Flavobacterium johnsoniae DUF541 domain-containing protein (Fjoh_4501)

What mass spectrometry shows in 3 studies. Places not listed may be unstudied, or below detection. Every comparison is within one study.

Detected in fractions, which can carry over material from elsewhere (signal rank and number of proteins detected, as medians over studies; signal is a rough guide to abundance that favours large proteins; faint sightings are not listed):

  cultured cells, soluble fraction [#350 of 2400 (1 study)]
  cultured cells, membranes [#320 of 1800 (1 study)]
  cultured cells, culture medium [#280 of 1200 (1 study)]
  cultured cells, outer membrane [#370 of 1800 (1 study)]

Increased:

  BamA depletion (aTC removed 6 h) vs BamA induced (with aTC) — membranes of Flavobacterium johnsoniae UW101 bamA depletion strain grown in CYE medium — 1.8-fold (n=3)